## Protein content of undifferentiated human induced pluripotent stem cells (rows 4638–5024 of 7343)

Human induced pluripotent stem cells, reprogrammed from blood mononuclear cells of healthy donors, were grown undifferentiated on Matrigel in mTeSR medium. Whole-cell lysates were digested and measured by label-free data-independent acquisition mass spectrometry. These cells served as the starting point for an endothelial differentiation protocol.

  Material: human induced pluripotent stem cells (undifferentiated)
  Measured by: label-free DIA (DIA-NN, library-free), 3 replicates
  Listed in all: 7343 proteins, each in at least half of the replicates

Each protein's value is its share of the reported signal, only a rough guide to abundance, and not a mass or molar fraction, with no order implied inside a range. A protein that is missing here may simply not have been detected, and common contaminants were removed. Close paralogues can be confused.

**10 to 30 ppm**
  Protein ABHD13 (ABHD13)
  Disintegrin and metalloproteinase domain-containing protein 17 (ADAM17)
  ATPase family gene 2 protein homolog B (AFG2B)
  Mitochondrial 10-formyltetrahydrofolate dehydrogenase (ALDH1L2)
  Ankyrin repeat and LEM domain-containing protein 2 (ANKLE2)
  Ubiquitin-like modifier-activating enzyme ATG7 (ATG7)
  Breast cancer anti-estrogen resistance protein 1 (BCAR1)
  BCL2/adenovirus E1B 19 kDa protein-interacting protein 3-like (BNIP3L/BNIP3)
  Uncharacterized protein C19orf47 (C19orf47)
  Coiled-coil domain-containing protein 71L (CCDC71L)
  CCN family member 2 (CCN2)
  Cyclic GMP-AMP synthase (CGAS)
  DCN1-like protein 1 (DCUN1D1)
  Deoxyguanosine kinase, mitochondrial (DGUOK)
  Protein diaphanous homolog 2 (DIAPH2)
  Protein diaphanous homolog 3 (DIAPH3)
  Dipeptidyl peptidase 2 (DPP7)
  Transcription factor E2F6 (E2F6)
  Exocyst complex component 8 (EXOC8)
  Protein FAM83D (FAM83D)
  G2/M phase-specific E3 ubiquitin-protein ligase (G2E3)
  GRIP and coiled-coil domain-containing protein 2 (GCC2)
  GTP cyclohydrolase 1 feedback regulatory protein (GCHFR)
  Glycosyltransferase 8 domain-containing protein 1 (GLT8D1)
  HEAT repeat-containing protein 6 (HEATR6)
  Heat shock 70 kDa protein 4L (HSPA4L)
  Lysine-specific demethylase 5A (KDM5A)
  Lysine-specific demethylase 6A (KDM6A)
  Probable D-lactate dehydrogenase, mitochondrial (LDHD)
  Leucine-rich repeat and immunoglobulin-like domain-containing nogo receptor-interacting protein 1 (LINGO1)
  Epididymis-specific alpha-mannosidase (MAN2B2)
  Mitogen-activated protein kinase 6 (MAPK6)
  NADP-dependent malic enzyme (ME1)
  Mediator of RNA polymerase II transcription subunit 20 (MED20)
  Vacuolar fusion protein MON1 homolog B (MON1B)
  Large ribosomal subunit protein uL30m (MRPL30)
  Myotubularin (MTM1)
  Mitochondrial ubiquitin ligase activator of NFKB 1 (MUL1)
  Myosin light chain kinase, smooth muscle (MYLK)
  Carboxyl-terminal PDZ ligand of neuronal nitric oxide synthase protein (NOS1AP)
  PDZ domain-containing protein 11 (PDZD11)
  Phosphorylated adapter RNA export protein (PHAX)
  14 kDa phosphohistidine phosphatase (PHPT1)
  Exopolyphosphatase PRUNE1 (PRUNE1)
  DNA repair and recombination protein RAD54B (RAD54B)
  RNA-binding protein 33 (RBM33)
  Arginine-glutamic acid dipeptide repeats protein (RERE)
  Protein S100-A16 (S100A16)
  Protein transport protein Sec61 subunit alpha isoform 2 (SEC61A2)
  Selenide, water dikinase 2 (SEPHS2)
  Paired amphipathic helix protein Sin3b (SIN3B)
  Signal-induced proliferation-associated 1-like protein 1 (SIPA1L1)
  Long-chain fatty acid transport protein 6 (SLC27A6)
  Sarcolemmal membrane-associated protein (SLMAP)
  Suppressor of tumorigenicity 14 protein (ST14)
  Serine/threonine-protein kinase 33 (STK33)
  Serine/threonine-protein kinase 35 (STK35)
  Synaptotagmin-6 (SYT6)
  Deoxyribonuclease TATDN3 (TATDN3)
  TBC1 domain family member 24 (TBC1D24)
  Transmembrane protein with metallophosphoesterase domain (TMPPE)
  DNA topoisomerase 2-binding protein 1 (TOPBP1)
  18S rRNA aminocarboxypropyltransferase (TSR3)
  Tetratricopeptide repeat protein 39C (TTC39C)
  Alpha-taxilin (TXLNA)
  tRNA wybutosine-synthesizing protein 5 (TYW5)
  Ubiquitin-conjugating enzyme E2 C (UBE2C)
  Vesicle-associated membrane protein 2 (VAMP2/VAMP3)
  Vacuolar protein sorting-associated protein 8 homolog (VPS8)
  WD repeat-containing protein 13 (WDR13)
  Serine/threonine-protein kinase WNK4 (WNK4/WNK1/WNK2)
  Protein WWC2 (WWC2)
  Zinc finger protein 131 (ZNF131)
  Zinc finger protein 185 (ZNF185)

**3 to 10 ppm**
  Abl interactor 1 (ABI1)
  Acyl-CoA-binding domain-containing protein 5 (ACBD5)
  Angiotensin-converting enzyme (ACE)
  Activin receptor type-1B (ACVR1B/TGFBR1)
  Alcohol dehydrogenase 6 (ADH6)
  Arf-GAP domain and FG repeat-containing protein 2 (AGFG2)
  1-acyl-sn-glycerol-3-phosphate acyltransferase beta (AGPAT2)
  Androgen-induced gene 1 protein (AIG1)
  A-kinase anchor protein 10, mitochondrial (AKAP10)
  A-kinase anchor protein 9 (AKAP9)
  Angiomotin-like protein 1 (AMOTL1)
  Ankyrin repeat and KH domain-containing protein 1 (ANKHD1)
  Ankyrin repeat domain-containing protein 50 (ANKRD50)
  Anosmin-1 (ANOS1)
  Amyloid beta precursor protein binding family B member 2 (APBB2)
  Brefeldin A-inhibited guanine nucleotide-exchange protein 3 (ARFGEF3)
  Rho GTPase-activating protein 11A (ARHGAP11A)
  Rho GTPase-activating protein 12 (ARHGAP12)
  AT-rich interactive domain-containing protein 4B (ARID4B)
  ADP-ribosylation factor-like protein 5A (ARL5A)
  Aspartate beta-hydroxylase domain-containing protein 2 (ASPHD2)
  Arginyl-tRNA--protein transferase 1 (ATE1)
  Autophagy-related protein 16-1 (ATG16L1)
  Atlastin-1 (ATL1)
  Copper transport protein ATOX1 (ATOX1)
  Sodium/potassium-transporting ATPase subunit alpha-3 (ATP1A3)
  V-type proton ATPase subunit d 2 (ATP6V0D2)
  Beta-1,3-galactosyltransferase 6 (B3GALT6)
  Beta-1,4-galactosyltransferase 1 (B4GALT1)
  Myc box-dependent-interacting protein 1 (BIN1)
  Vesicle transport protein SEC20 (BNIP1)
  Breast cancer type 2 susceptibility protein (BRCA2)
  Peregrin (BRPF1/BRPF3)
  UPF0489 protein C5orf22 (C5orf22)
  Carnosine N-methyltransferase (CARNMT1)
  Caspase-9 (CASP9)
  Core-binding factor subunit beta (CBFB)
  Coiled-coil domain-containing protein 77 (CCDC77)
  Coiled-coil domain-containing protein 9 (CCDC9)
  CCN family member 1 (CCN1)
  Cyclin-Y-like protein 1 (CCNYL1/CCNY)
  Leukocyte surface antigen CD47 (CD47)
  Complement decay-accelerating factor (CD55)
  Cdc42 effector protein 4 (CDC42EP4)
  Cell division cycle 7-related protein kinase (CDC7)
  Centromere protein C (CENPC)
  Centromere protein H (CENPH)
  Centromere protein O (CENPO)
  Ceramide synthase 6 (CERS6)
  Cilia- and flagella-associated protein 157 (CFAP157)
  Glutathione-specific gamma-glutamylcyclotransferase 2 (CHAC2)
  Calcineurin B homologous protein 1 (CHP1)
  CAP-Gly domain-containing linker protein 2 (CLIP2)
  CCR4-NOT transcription complex subunit 6-like (CNOT6L/CNOT6)
  Collagen alpha-2(I) chain (COL1A2)
  Collagen alpha-3(VI) chain (COL6A3)
  COMM domain-containing protein 1 (COMMD1)
  COMM domain-containing protein 4 (COMMD4)
  Catechol O-methyltransferase domain-containing protein 1 (COMTD1)
  Copine-8 (CPNE8)
  Protein cereblon (CRBN)
  Cysteine-rich PDZ-binding protein (CRIPT)
  Quinone oxidoreductase-like protein 1 (CRYZL1)
  Cathepsin Z (CTSZ)
  Cullin-7 (CUL7)
  Protein CASP (CUX1)
  Cytohesin-2 (CYTH2)
  DENN domain-containing protein 4C (DENND4C)
  Deubiquitinase DESI2 (DESI2)
  Microprocessor complex subunit DGCR8 (DGCR8)
  Distal membrane-arm assembly complex protein 2 (DMAC2)
  Dystrophin (DMD)
  DnaJ homolog subfamily B member 4 (DNAJB4)
  Dynamin-binding protein (DNMBP)
  2-(3-amino-3-carboxypropyl)histidine synthase subunit 1 (DPH1)
  2-(3-amino-3-carboxypropyl)histidine synthase subunit 2 (DPH2)
  Dipeptidyl peptidase 9 (DPP9)
  Dystrobrevin beta (DTNB)
  Dysferlin (DYSF)
  ETS-related transcription factor Elf-2 (ELF2)
  Echinoderm microtubule-associated protein-like 1 (EML1)
  Epidermal growth factor receptor substrate 15 (EPS15)
  Epidermal growth factor receptor substrate 15-like 1 (EPS15L1)
  Separin (ESPL1)
  Steroid hormone receptor ERR1 (ESRRA)
  Fatty-acid amide hydrolase 1 (FAAH)
  Fatty acid-binding protein, brain (FABP7)
  FAS-associated death domain protein (FADD)
  Constitutive coactivator of PPAR-gamma-like protein 2 (FAM120C)
  Protein FAM133B (FAM133B)
  Soluble lamin-associated protein of 75 kDa (FAM169A)
  Glycosaminoglycan xylosylkinase (FAM20B)
  F-box only protein 21 (FBXO21)
  F-box only protein 28 (FBXO28)
  F-box/WD repeat-containing protein 11 (FBXW11)
  Peptidyl-prolyl cis-trans isomerase FKBP7 (FKBP7)
  Formin-like protein 3 (FMNL3)
  Ketosamine-3-kinase (FN3KRP)
  Fibronectin type III domain-containing protein 3B (FNDC3B)
  FAD-dependent oxidoreductase domain-containing protein 2 (FOXRED2)
  Protein furry homolog-like (FRYL)
  GDP-fucose protein O-fucosyltransferase 4 (FUT11)
  N-acetylgalactosamine kinase (GALK2)
  Polypeptide N-acetylgalactosaminyltransferase 17 (GALNT17)
  GRIP and coiled-coil domain-containing protein 1 (GCC1)
  Ganglioside-induced differentiation-associated protein 2 (GDAP2)
  Glutamine synthetase (GLUL)
  Geminin (GMNN)
  Guanine nucleotide-binding protein subunit beta-4 (GNB4)
  Golgin subfamily A member 4 (GOLGA4)
  Golgi-associated PDZ and coiled-coil motif-containing protein (GOPC)
  Transcription initiation factor IIA subunit 1 (GTF2A1)
  GDH/6PGL endoplasmic bifunctional protein (H6PD)
  Serine/threonine-protein kinase haspin (HASPIN)
  Haloacid dehalogenase-like hydrolase domain-containing protein 3 (HDHD3)
  Hypoxia-inducible factor 1-alpha inhibitor (HIF1AN)
  Adenosine 5'-monophosphoramidase HINT3 (HINT3)
  Hyaluronan mediated motility receptor (HMMR)
  BLOC-2 complex member HPS5 (HPS5)
  HCLS1-binding protein 3 (HS1BP3)
  Serine protease HTRA2, mitochondrial (HTRA2)
  Interferon-induced transmembrane protein 2 (IFITM2)
  Intraflagellar transport protein 46 homolog (IFT46)
  Insulin-like growth factor 1 receptor (IGF1R)
  Protein IMPACT (IMPACT)
  Alpha-internexin (INA)
  Type II inositol 1,4,5-trisphosphate 5-phosphatase (INPP5B)
  Inositol polyphosphate 5-phosphatase K (INPP5K)
  IQ calmodulin-binding motif-containing protein 1 (IQCB1)
  Ras GTPase-activating-like protein IQGAP3 (IQGAP3)
  Interferon regulatory factor 6 (IRF6)
  Integral membrane protein 2B (ITM2B)
  Inositol 1,4,5-trisphosphate receptor-interacting protein (ITPRIP)
  Protein jagged-1 (JAG1)
  KAT8 regulatory NSL complex subunit 1 (KANSL1)
  Katanin p60 ATPase-containing subunit A1 (KATNA1)
  Katanin p80 WD40 repeat-containing subunit B1 (KATNB1)
  Kelch repeat and BTB domain-containing protein 7 (KBTBD7)
  Kelch repeat and BTB domain-containing protein 8 (KBTBD8)
  BTB/POZ domain-containing protein KCTD12 (KCTD12)
  Lysine-specific demethylase 4B (KDM4B)
  Kinesin-like protein KIF21A (KIF21A)
  Kin of IRRE-like protein 1 (KIRREL1)
  Kelch-like protein 18 (KLHL18)
  Laminin subunit alpha-2 (LAMA2/LAMA1)
  Lysosomal-associated transmembrane protein 4A (LAPTM4A)
  Lysyl oxidase homolog 2 (LOXL2)
  Apolipoprotein(a) (LPA)
  Leucine-rich repeat-containing protein 4B (LRRC4B)
  Latexin (LXN)
  Mannosyl-oligosaccharide 1,2-alpha-mannosidase IB (MAN1A2)
  E3 ubiquitin-protein ligase MARCHF6 (MARCHF6)
  Methyl-CpG-binding domain protein 4 (MBD4)
  MAP3K12-binding inhibitory protein 1 (MBIP)
  Ribosome assembly protein METTL17, mitochondrial (METTL17)
  Molybdate-anion transporter (MFSD5)
  E3 ubiquitin-protein ligase MGRN1 (MGRN1)
  MIT domain-containing protein 1 (MITD1)
  Myeloid leukemia factor 2 (MLF2)
  Adenylyltransferase and sulfurtransferase MOCS3 (MOCS3)
  55 kDa erythrocyte membrane protein (MPP1)
  MAGUK p55 subfamily member 7 (MPP7)
  C-type mannose receptor 2 (MRC2)
  Large ribosomal subunit protein bL33m (MRPL33)
  Large ribosomal subunit protein mL52 (MRPL52)
  Large ribosomal subunit protein mL66 (MRPS18A)
  Microtubule cross-linking factor 1 (MTCL1)
  Methylenetetrahydrofolate reductase (NADPH) (MTHFR)
  Unconventional myosin-XIX (MYO19)
  Unconventional myosin-Va (MYO5A)
  Neurobeachin (NBEA)
  Neutral cholesterol ester hydrolase 1 (NCEH1)
  Sialidase-2 (NEU2)
  Neurofibromin (NF1)
  NF-X1-type zinc finger protein NFXL1 (NFXL1)
  Nuclear transcription factor Y subunit alpha (NFYA)
  Neugrin (NGRN)
  Nischarin (NISCH)
  Nucleoside diphosphate kinase homolog 7 (NME7)
  BOS complex subunit NOMO2 (NOMO2)
  GATOR1 complex protein NPRL3 (NPRL3)
  Nuclear receptor 2C2-associated protein (NR2C2AP)
  Nuclear speckle splicing regulatory protein 1 (NSRP1)
  Protein N-terminal glutamine amidohydrolase (NTAQ1)
  Nucleobindin-1 (NUCB1)
  Bis(5'-nucleosyl)-tetraphosphatase [asymmetrical] (NUDT2)
  Diphosphoinositol polyphosphate phosphohydrolase 2 (NUDT4)
  2-oxoglutarate dehydrogenase-like, mitochondrial (OGDHL)
  ORM1-like protein 3 (ORMDL3)
  Oxysterol-binding protein-related protein 6 (OSBPL6)
  Osteopetrosis-associated transmembrane protein 1 (OSTM1)
  Transmembrane prolyl 4-hydroxylase (P4HTM)
  3-phosphoinositide-dependent protein kinase 1 (PDPK1)
  PDZ domain-containing protein 8 (PDZD8)
  Peroxisomal ATPase PEX6 (PEX6)
  GPI-N-acetylgalactosamine transferase PGAP4 (PGAP4)
  CDP-diacylglycerol--glycerol-3-phosphate 3-phosphatidyltransferase, mitochondrial (PGS1)
  Pleckstrin homology-like domain family B member 1 (PHLDB1)
  Phosphatidylinositol 4,5-bisphosphate 3-kinase catalytic subunit delta isoform (PIK3CD)
  Phosphatidylinositol 3-kinase regulatory subunit beta (PIK3R2)
  Phosphatidylinositol 5-phosphate 4-kinase type-2 alpha (PIP4K2A/PIP4K2B)
  Plakophilin-1 (PKP1)
  1-phosphatidylinositol 4,5-bisphosphate phosphodiesterase gamma-2 (PLCG2)
  Pleckstrin homology domain-containing family A member 7 (PLEKHA7)
  Pleckstrin homology domain-containing family A member 8 (PLEKHA8)
  DNA-directed RNA polymerase III subunit RPC4 (POLR3D)
  Liprin-beta-1 (PPFIBP1)
  Periplakin (PPL)
  Protein phosphatase 1E (PPM1E)
  Neurabin-1 (PPP1R9A)
  Serine/threonine-protein phosphatase 2A 55 kDa regulatory subunit B delta isoform (PPP2R2D)
  PR domain zinc finger protein 10 (PRDM10)
  5'-AMP-activated protein kinase catalytic subunit alpha-2 (PRKAA2/PRKAA1)
  cAMP-dependent protein kinase type I-beta regulatory subunit (PRKAR1B)
  Protein kinase C alpha type (PRKCA)
  Protein arginine N-methyltransferase 9 (PRMT9)
  Proline-rich protein 12 (PRR12)
  Phosphoribosyltransferase domain-containing protein 1 (PRTFDC1)
  Prostaglandin F2 receptor negative regulator (PTGFRN)
  Pseudouridine-5'-phosphatase (PUDP)
  Uncharacterized protein FLJ45252 (Q6ZSR9)
  Ras-related protein Rab-27B (RAB27B/RAB27A)
  Ras-related protein Rab-33B (RAB33B)
  Ras-related protein Rab-3C (RAB3C)
  Rab9 effector protein with kelch motifs (RABEPK)
  Cell cycle checkpoint protein RAD1 (RAD1)
  Ras-specific guanine nucleotide-releasing factor RalGPS2 (RALGPS2)
  Ras GTPase-activating protein 3 (RASA3)
  Refilin-B (RFLNB)
  MHC class II regulatory factor RFX1 (RFX1)
  RAB6A-GEF complex partner protein 2 (RGP1)
  Receptor-interacting serine/threonine-protein kinase 1 (RIPK1)
  Ribonuclease H2 subunit B (RNASEH2B)
  E3 ubiquitin-protein ligase RNF113A (RNF113A)
  E3 ubiquitin-protein ligase RNF123 (RNF123)
  Rhotekin (RTKN)
  Protein S100-A13 (S100A13)
  Sal-like protein 3 (SALL3)
  Protein Smaug homolog 2 (SAMD4B)
  Ribosome maturation protein SBDS (SBDS)
  Protein transport protein Sec16A (SEC16A)
  Semaphorin-4D (SEMA4D)
  Semaphorin-5A (SEMA5A/SEMA5B)
  SAGA-associated factor 29 (SGF29)
  Adapter SH3BGRL (SH3BGRL)
  Shiftless antiviral inhibitor of ribosomal frameshifting protein (SHFL)
  Nucleotide exchange factor SIL1 (SIL1)
  Solute carrier family 25 member 32 (SLC25A32)
  Zinc transporter 6 (SLC30A6)
  Sodium-coupled neutral amino acid transporter 5 (SLC38A5)
  Solute carrier family 4 member 11 (SLC4A11)
  Cationic amino acid transporter 2 (SLC7A2)
  Schlafen family member 13 (SLFN13)
  Telomerase-binding protein EST1A (SMG6)
  Synaptosomal-associated protein 29 (SNAP29)
  Synaptosomal-associated protein 47 (SNAP47)
  Son of sevenless homolog 1 (SOS1)
  Transcription factor Sp1 (SP1)
  Spermatogenesis-associated protein 20 (SPATA20)
  Serine/threonine-protein kinase 38-like (STK38L)
  Serine/threonine-protein kinase 4 (STK4)
  Extracellular sulfatase Sulf-1 (SULF1)
  Surfeit locus protein 2 (SURF2)
  Histone-lysine N-methyltransferase SUV39H1 (SUV39H1)
  TATA box-binding protein-associated factor RNA polymerase I subunit B (TAF1B)
  TAF5-like RNA polymerase II p300/CBP-associated factor-associated factor 65 kDa subunit 5L (TAF5L)
  TBC1 domain family member 23 (TBC1D23)
  TBC1 domain family member 7 (TBC1D7)
  Transcriptional enhancer factor TEF-1 (TEAD1)
  Angiopoietin-1 receptor (TEK)
  Methylcytosine dioxygenase TET1 (TET1)
  Transcription factor AP-2 gamma (TFAP2C)
  Tubulointerstitial nephritis antigen-like (TINAGL1)
  Serine/threonine-protein kinase tousled-like 2 (TLK2)
  Transmembrane protein 237 (TMEM237)
  E3 ubiquitin-protein ligase Topors (TOPORS)
  E3 ubiquitin-protein ligase TRIM11 (TRIM11)
  E3 ubiquitin-protein ligase TRIM13 (TRIM13)
  Tripartite motif-containing protein 2 (TRIM2)
  Mitochondrial tRNA-specific 2-thiouridylase 1 (TRMU)
  Thiosulfate sulfurtransferase/rhodanese-like domain-containing protein 2 (TSTD2)
  Twisted gastrulation protein homolog 1 (TWSG1)
  Uveal autoantigen with coiled-coil domains and ankyrin repeats (UACA)
  Ubiquitin-conjugating enzyme E2 T (UBE2T)
  E3 ubiquitin-protein ligase E3D (UBE3D)
  Ubinuclein-1 (UBN1)
  Uridine-cytidine kinase-like 1 (UCKL1)
  UDP-glucose:glycoprotein glucosyltransferase 2 (UGGT2)
  Protein unc-119 homolog A (UNC119)
  Ubiquitin carboxyl-terminal hydrolase 4 (USP4)
  Ubiquitin carboxyl-terminal hydrolase 44 (USP44)
  Ubiquitin carboxyl-terminal hydrolase 46 (USP46)
  Undifferentiated embryonic cell transcription factor 1 (UTF1)
  Guanine nucleotide exchange factor VAV2 (VAV2)
  Vacuolar ATPase assembly protein VMA22 (VMA22)
  WASH complex subunit 2A (WASHC2A)
  WD repeat and FYVE domain-containing protein 2 (WDFY2)
  WD repeat-containing protein 44 (WDR44)
  WD repeat-containing protein 54 (WDR54)
  WD repeat, SAM and U-box domain-containing protein 1 (WDSUB1)
  WD repeat domain phosphoinositide-interacting protein 2 (WIPI2)
  ATPase WRNIP1 (WRNIP1)
  5'-3' exoribonuclease 1 (XRN1)
  Transcriptional coactivator YAP1 (YAP1)
  Zinc finger and BTB domain-containing protein 10 (ZBTB10)
  Zinc finger protein ZIC 3 (ZIC3/ZIC2/ZIC5)
  Zinc finger matrin-type protein 4 (ZMAT4)
  Zinc finger protein 121 (ZNF121)
  Zinc finger protein 292 (ZNF292)
  Zinc finger protein 592 (ZNF592)
  Zinc finger protein 761 (ZNF761)
  Zinc finger protein 768 (ZNF768)
  Zinc finger and SCAN domain-containing protein 21 (ZSCAN21)